## SERPINH1 (SERPIN domain-containing protein) in Cavia porcellus [H0W5L8]

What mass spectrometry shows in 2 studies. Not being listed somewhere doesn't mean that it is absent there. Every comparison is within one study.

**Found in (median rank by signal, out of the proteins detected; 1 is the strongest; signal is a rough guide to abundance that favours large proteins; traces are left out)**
  sclera [#45 of 6100 (1 study)]
  choroid [#160 of 6700 (1 study)]
  cochlea [#100 of 1300 (1 study)]
  retina [#830 of 6600 (1 study)]